## Mus musculus Proton-activated chloride channel (Pacc1)

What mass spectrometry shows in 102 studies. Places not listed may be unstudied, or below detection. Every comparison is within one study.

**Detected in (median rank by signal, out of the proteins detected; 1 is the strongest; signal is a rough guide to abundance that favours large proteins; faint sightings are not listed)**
- MIN6 cells — no. 1200 of 5600 (2 studies, 1200 to 1300)
- mast cells — no. 1800 of 6600 (1 study)
- spinal cord stem cell cultures — no. 2000 of 7700 (1 study)
- pancreatic islets — no. 2200 of 7200 (4 studies, 600 to 2700)
- bone marrow-derived macrophages (Mus musculus with Mycobacterium avium) — no. 1200 of 2100 (1 study)
- Neuro-2a cells — no. 2300 of 7200 (2 studies, 2300 to 2400)
- hematopoietic progenitor cells — no. 2200 of 6600 (1 study)
- bone marrow-derived macrophages — no. 2100 of 5600 (10 studies, middle half 1700 to 2500)
- BV-2 cells — no. 2400 of 6200 (3 studies, 1400 to 2700)
- cancer-associated fibroblasts — no. 2200 of 5500 (1 study)
- testis — no. 2400 of 5900 (7 studies, 630 to 2900)
- cultured microglia — no. 2900 of 7000 (1 study)
- cortical cultures (Mus musculus with Human alphaherpesvirus 1) — no. 2200 of 4100 (1 study)
- microglia — no. 2800 of 6100 (8 studies, middle half 2400 to 3500)
- immortalized macrophages — no. 2500 of 4900 (1 study)
- cortical cultures — no. 2400 of 4200 (1 study)
- liver-recruited macrophages — no. 2600 of 4600 (1 study)
- splenic red pulp macrophages — no. 3100 of 6400 (1 study)
- BMA3.1A7 cells — no. 2900 of 5500 (1 study)
- round spermatids — no. 2800 of 5200 (1 study)
- J774A.1 cells — no. 3200 of 5900 (1 study)
- ovary — no. 3500 of 6900 (2 studies, 3000 to 4000)
- NIH-3T3 cells — no. 3500 of 6800 (1 study)
- mIMCD3 cells — no. 3100 of 5400 (1 study)
- preosteoclasts — no. 3100 of 5600 (1 study)
- IMG microglial cells — no. 3800 of 7700 (2 studies, 3300 to 4200)
- immortalized bone marrow-derived macrophages — no. 3300 of 5600 (2 studies, 3200 to 3300)
- cortical neurons — no. 3600 of 6000 (3 studies, 3000 to 4500)
- B16 cells — no. 3500 of 5600 (1 study)
- MutuDC cells — no. 3900 of 6400 (1 study)
- gonadal white adipocytes — no. 4300 of 7600 (1 study)
- ML-1 cells — no. 4200 of 7000 (1 study)
- thymus — no. 4500 of 7900 (2 studies, 4200 to 4800)
- kidney — no. 3800 of 5600 (6 studies, 3100 to 6000)
- podocytes — no. 4400 of 7400 (1 study)
- spinal cord macrophages — no. 4800 of 8400 (1 study)
- pancreatic cancer cells — no. 4500 of 7100 (1 study)
- embryonic fibroblasts — no. 4800 of 7700 (7 studies, 2700 to 5600)
- neural progenitor cells — no. 4400 of 6300 (1 study)
- primary neurons — no. 5400 of 9200 (1 study)
- Hepa 1-6 cells — no. 5100 of 7800 (1 study)
- spleen — no. 5500 of 8500 (4 studies, 5100 to 5900)
- hepatoma cells — no. 5800 of 8600 (1 study)
- blood progenitor cells — no. 5800 of 8300 (1 study)
- kidney glomerulus — no. 6000 of 8800 (1 study)
- lung — no. 6200 of 9100 (2 studies, 5900 to 6600)

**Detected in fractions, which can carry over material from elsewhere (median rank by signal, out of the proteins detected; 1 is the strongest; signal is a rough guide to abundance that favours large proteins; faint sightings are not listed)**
- M1 myeloid leukemia cells, cell surface — no. 100 of 800 (1 study)
- bone marrow-derived macrophages, phagosomes — no. 560 of 2100 (1 study)
- small intestinal epithelial cells, membranes — no. 1400 of 6400 (1 study)

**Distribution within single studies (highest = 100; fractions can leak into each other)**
- BV-2 cells 100, cultured microglia 60, microglia 35
- fractions of 4T1 cells: motile vesicles 100, 2800 g pellet 48, large extracellular vesicles 26, blebbisomes 18, down to small extracellular vesicles 13

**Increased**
- CD3/CD28 activation for 24 h vs non-stimulated, empty vector — primary CD4+ T cells from mice transduced with an empty vector — 1.8-fold (n=4)
- CD3/CD28 activation for 48 h vs non-stimulated, empty vector — primary CD4+ T cells from mice transduced with an empty vector — 2.3-fold (n=4)
- CD3/CD28 stimulation for 48 h vs not stimulated, Foxk1 knockout — CD8+ T cells from wild-type mice — 2.6-fold (n=4)
- Usp30 knockout vs wild type, both restimulated with anti-CD3 for 4.5 h plus cycloheximide — in vitro activated cytotoxic T lymphocytes from mouse, maintained in IL-2 — 1.5-fold (n=4)
- CYLD-deficient vs wild-type, day 3 of reprogramming — mouse embryonic fibroblasts and early iPSC colonies during reprogramming with Yamanaka factors — 2.2-fold (n=3)
- CYLD-deficient vs wild-type, day 4 of reprogramming — mouse embryonic fibroblasts and early iPSC colonies during reprogramming with Yamanaka factors — 2.3-fold (n=3)
- medium from Atg7 knockout adipocytes vs medium from wild type adipocytes, both on high-fat diet — medium conditioned for 24 h by gonadal white adipose tissue adipocytes from high-fat-diet-fed mice — 1.6-fold (n=4)
- CDAHFD vs regular chow — liver of mice — 1.6-fold (n=6)
- round spermatids vs late diplotene spermatocytes — sorted male germ cells from mouse testis — 2.2-fold (n=3)
- hypoxia vs normoxia, wild type — murine T cells — 2.3-fold (n=4)

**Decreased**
- activated vs naive — primary B cells from mouse lymph nodes — 1.9-fold (n=3)
- LPS and IL-4 (24 h) vs naive — CD19+ B cells sorted from lymph nodes of adult C57BL/6 mice — 1.8-fold (n=3)
- anti-CD40 + IL-4 (40 h) vs naive — B cells purified from lymph nodes of adult C57BL/6 mice — 1.8-fold (n=3)
- anti-IgM (40 h) vs naive — B cells purified from lymph nodes of adult C57BL/6 mice — 1.9-fold (n=3)
- anti-IgM + anti-CD40 (40 h) vs naive — B cells purified from lymph nodes of adult C57BL/6 mice — 1.9-fold (n=3)
- anti-IgM + anti-CD40 + IL-4 (40 h) vs naive — B cells purified from lymph nodes of adult C57BL/6 mice — 2.5-fold (n=3)
- anti-IgM + IL-4 (40 h) vs naive — B cells purified from lymph nodes of adult C57BL/6 mice — 3-fold (n=3)
- PGN4.9 nanoadjuvant vs no nanoadjuvant, in IL-4-polarised macrophages — bone marrow-derived macrophages from C57BL/6 mice differentiated in culture with M-CSF — 2.2-fold (n=3)
- 4 weeks vs 1 week of age — brain of C57BL/6J mice — 4.1-fold (n=9)
- sepsis-associated acute kidney injury vs sepsis without kidney injury, both 24 h after LPS — kidney of adult male C57BL/6 mice — 1.7-fold (n=6)
- cold (5 °C) vs thermoneutral (30 °C), 3 weeks — subcutaneous white adipose tissue of male C57BL/6J mice — 1.7-fold (n=5)
- proximal tubule megalin deletion vs Cre-negative control, before cardiac arrest and CPR — 24 h urine collections from adult LRP2(fl/fl);apoE-Cre mice — 4.6-fold (n=2)

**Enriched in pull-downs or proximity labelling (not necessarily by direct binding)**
- hydroxylamine-treated vs no-hydroxylamine control, untreated cells — acyl-biotin exchange pull-downs from immortalized mouse bone marrow-derived macrophages — quantified only in untreated HA+ (n=3)
- hydroxylamine-treated vs no-hydroxylamine control, LPS-stimulated cells — acyl-biotin exchange pull-downs from immortalized mouse bone marrow-derived macrophages — quantified only in LPS HA+ (n=3)

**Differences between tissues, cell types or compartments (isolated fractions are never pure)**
- MoVes vs small EVs — extracellular vesicles from mouse 4T1 breast cancer cells — 8.6-fold higher (n=3)
- MoVes vs large EVs — extracellular vesicles from mouse 4T1 breast cancer cells — 3.3-fold higher (n=3)
- brain capillary fraction vs whole brain lysate — Mus musculus — 3-fold higher (n=4)

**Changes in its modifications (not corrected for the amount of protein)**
- S50 phosphorylation (Q9D771): EPO vs untreated, wild-type JAK2 — mouse Ba/F3 pro-B cells expressing JAK2 — 2.4-fold lower (n=4)
- S50 phosphorylation (Q9D771): ruxolitinib and EPO vs EPO alone, wild-type JAK2 — mouse Ba/F3 pro-B cells expressing JAK2 — 2.3-fold higher (n=4)
- S52 and/or S53 phosphorylation (Q9D771): EPO vs untreated, wild-type JAK2 — mouse Ba/F3 pro-B cells expressing JAK2 — 2.4-fold lower (n=4)
- S52 and/or S53 phosphorylation (Q9D771): ruxolitinib and EPO vs EPO alone, wild-type JAK2 — mouse Ba/F3 pro-B cells expressing JAK2 — 2.3-fold higher (n=4)
- S54 phosphorylation (Q9D771): EPO vs untreated, wild-type JAK2 — mouse Ba/F3 pro-B cells expressing JAK2 — 2.1-fold lower (n=4)